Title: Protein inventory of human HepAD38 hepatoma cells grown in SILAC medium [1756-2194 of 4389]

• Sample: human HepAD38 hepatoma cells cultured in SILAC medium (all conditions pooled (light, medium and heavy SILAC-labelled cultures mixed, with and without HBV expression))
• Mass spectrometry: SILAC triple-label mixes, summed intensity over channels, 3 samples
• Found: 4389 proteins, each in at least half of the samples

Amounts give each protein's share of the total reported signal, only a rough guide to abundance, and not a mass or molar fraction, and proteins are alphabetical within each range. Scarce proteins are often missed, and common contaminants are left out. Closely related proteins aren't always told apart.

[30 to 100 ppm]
• AAMP
• AARS2
• ABHD12
• ACIN1
• ACOX2
• ACOX3
• ACSF3
• AGL
• AGXT
• AIP
• AKAP12
• AKAP9
• ALDH1L1
• ALG2
• ANO6
• ANXA3
• APOL2
• AQR
• ARF5
• ARG2
• ARL6IP5
• ARPC5
• ASGR2
• ASPSCR1
• ATAD3B
• ATG4B
• ATP2B1
• ATP5ME
• ATP6V0D1
• AUH
• AUP1
• B2M
• BAG2
• BAZ1A
• BAZ1B
• BID
• BIRC6
• BYSL
• C11orf54
• CALD1
• CARS2
• CASP3
• CBX1
• CCAR1
• CCDC51
• CCDC6
• CDIPT
• CDK11B/CDK11A
• CDK6
• CDS2
• CEACAM1
• CERS2
• CETN2
• CFAP20
• CHID1
• CHMP4B
• CHTOP
• CIAO2B
• CIAPIN1
• CLASP1
• CLDN1
• CLGN
• CLIP2
• CLPP
• CLU
• CMTR1
• CNN3
• COG2
• COG3
• COG4
• COPG2
• COPS7B
• COPS8
• COQ8A
• COQ9
• CORO1A
• COX6A1
• COX7A2
• CP
• CPNE3
• CPQ
• CPSF2
• CPSF3
• CRAT
• CRIP2
• CRNKL1
• CTCF
• CTH
• CUL2
• CUL4A
• CYFIP1
• CYP2W1
• DCUN1D1
• DDB2
• DDI2
• DDX49
• DDX52
• DDX54
• DDX56
• DGAT1
• DHRS7
• DOCK4
• DPF2
• DPM1
• DYNLRB1/DYNLRB2
• EHBP1
• EIF1
• EIF2B1
• EIF2B2
• EIF2B4
• EIF4B
• EIF4EBP1
• ELAC2
• ELOC
• EMC7
• EMD
• ENAH
• ENO3
• ENTPD5
• EPB41
• EPDR1
• ERAP1
• ERG28
• ERLEC1
• EXOSC2
• EXOSC4
• FAHD2A/FAHD2B
• FAM136A
• FAM98A
• FBXO22
• FECH
• FIP1L1
• FLII
• FLOT2
• FMNL2
• FN3KRP
• FNDC3B
• FNTA
• FOXRED1
• FUCA1
• FXN
• GCC1
• GET3
• GIGYF2
• GIPC2
• GLRX
• GMPPA
• GMPPB
• GNA13
• GNB1
• GOLGA2
• GOLGA4
• GOLGA5
• GOLIM4
• GPHN
• GTF3C1
• GTF3C3
• GTF3C4
• GTPBP1
• GYS1
• HBS1L
• HDAC2
• HDGFL2
• HDHD3
• HERC1
• HEXIM1
• HGS
• HMBS
• HMGA2
• HMGB3
• HMOX1
• HPCAL1/HPCA
• HS1BP3
• HSPA14
• IDH3G
• IER3IP1
• IMPA1
• INF2
• IRF2BP2
• JMJD6
• KDELR1/KDELR2
• KHK
• KLC1
• KRR1
• LAMB1
• LARS2
• LIG1
• LIG3
• LIMA1
• LIPA
• LNPK
• LPP
• LSM2
• LSM7
• LSS
• LUC7L2
• LYPLA1
• LYZ
• M6PR
• MACROH2A2
• MAIP1
• MAP1B
• MAP2K1
• MAP4K4
• MAPRE2
• MARS2
• MAVS
• MCCC1
• MCTS1
• MDN1
• METAP2
• MGME1
• MIA3
• MRPL1
• MRPL15
• MRPL2
• MRPL22
• MRPL23
• MRPL28
• MRPL3
• MRPL50
• MRPL9
• MRPS5
• MRPS7
• MSMO1
• MT-CO3
• MTA2
• MTX2
• MVD
• MVK
• MYO18A
• NAA10
• NAA25
• NARS2
• NCAPD2
• NDRG3
• NDUFA3
• NDUFAB1
• NDUFB3
• NDUFB4
• NDUFC2/NDUFC2-KCTD14
• NHLRC2
• NIFK
• NIP7
• NIT1
• NIT2
• NLE1
• NLN
• NOLC1
• NOP10
• NOP14
• NPM3
• NT5C2
• NUBP1
• NUBPL
• NUCB1
• NUCKS1
• NUP43
• NXF1
• NXN
• OGFOD1
• OGFR
• OSBP
• OXA1L
• OXSM
• OXSR1
• PAPOLA
• PARN
• PDPR
• PFDN1
• PFKFB4
• PFN2
• PGPEP1
• PHYHIPL
• PIGK
• PIGS
• PIGU
• PIN4
• PKP2
• PLBD2
• PLCG1
• PLRG1
• PLS1
• PLXNB2
• POGLUT3
• PPAN
• PPIF
• PPIL3
• PPIL4
• PPME1
• PPP1CC
• PPP1R12A
• PPP1R8
• PPP2R5D
• PPP4C
• PPP5C
• PRODH2
• PRPF4
• PRPSAP2
• PSAP
• PSME4
• PSMF1
• PTPN11
• PTPN23
• PTRHD1
• PUS7
• QTRT1
• RAB32
• RAB8A
• RAD21
• RAD23A
• RALA
• RALB
• RAP1B/RAP1BL
• RBBP9
• RBM4
• RBX1
• RCC1L
• REEP5
• REEP6
• RELA
• REXO2
• RFC5
• RGN
• RHOC
• RMDN3
• RNMT
• RPL26
• RPL32
• RPL7L1
• RPRD1A
• RPS29
• RPS6KA1
• RRM2B
• RSU1
• RTCA
• RTN3
• SACM1L
• SAP18
• SARNP
• SCAMP1
• SCAMP3
• SCLY
• SCPEP1
• SCRIB
• SDF4
• SEC11A
• SEC61G
• SELENOI
• SEPTIN6
• SF3B4
• SF3B6
• SGPL1
• SHTN1
• SIN3A
• SIRT5
• SKIC3
• SKIC8
• SLC25A20
• SLC38A3
• SMARCA4
• SMARCC1
• SMARCC2
• SMARCE1
• SMPD4
• SNAP23
• SNRPB2
• SNRPG/SNRPGP15
• SNX1
• SNX12
• SNX5
• SNX9
• SORL1
• SORT1
• SPATA20
• SPCS3
• SPEN
• SPRYD4
• SPTLC1
• SRP9
• SRPK1
• SRRM1
• SRSF11
• SRSF6
• SSR3
• STIM1
• STON2
• STX4
• SUGP2
• SUMF2
• SUN1
• SUOX
• SYNGR2
• TBCE
• TGOLN2
• THOC2
• THOC6
• TIGAR
• TIMM13
• TIMM23/TIMM23B
• TM9SF1
• TMED4
• TMEM256
• TNPO2
• TOMM6
• TP53RK
• TPD52
• TRA2A
• TRIP10
• TRIP12
• TRMT112
• TRMT6
• TRNT1
• TUBA4A
• TXNDC17
• TXNRD2
• TYMP
• UAP1
• UBFD1
• UCHL5
• UFD1
• UFM1
• UNC45A
• UTP14A
• UTP4
• UTP6
• WDR74
• WDR75
• WFS1
• XAB2
• XPNPEP1
• XPNPEP3
• YBX3
• YKT6
• YLPM1
• ZFR
• ZNF207
• ZW10
• ZYX